# Compounds identified in pepper (Capsicum annuum) fruit by LC-MS/MS

Fruit tissue from a pepper plant (Capsicum annuum) was cut into small sections. The sections were extracted with an ethyl acetate, methanol and water mixture and analysed by reverse-phase liquid chromatography with tandem mass spectrometry in positive ion mode. Compounds were named by library matching of fragmentation spectra, which covers only a small fraction of the detected features.

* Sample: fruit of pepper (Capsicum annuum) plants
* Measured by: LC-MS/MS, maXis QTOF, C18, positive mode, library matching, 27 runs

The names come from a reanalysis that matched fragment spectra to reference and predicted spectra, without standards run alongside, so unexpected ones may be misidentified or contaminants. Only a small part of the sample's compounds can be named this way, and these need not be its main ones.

| metabolite | runs found in |
| --- | --- |
| Feruloylputrescine | 22/27 |
| Tryptophan | 21/27 |
| Phenylalanine | 12/27 |
| Coumaroylputrescine | 2/27 |

The putrescine conjugates of ferulic and coumaric acid are hydroxycinnamic acid amides made through the phenylpropanoid pathway. The amino acids tryptophan and phenylalanine were also matched, and phenylalanine is the entry point of that pathway.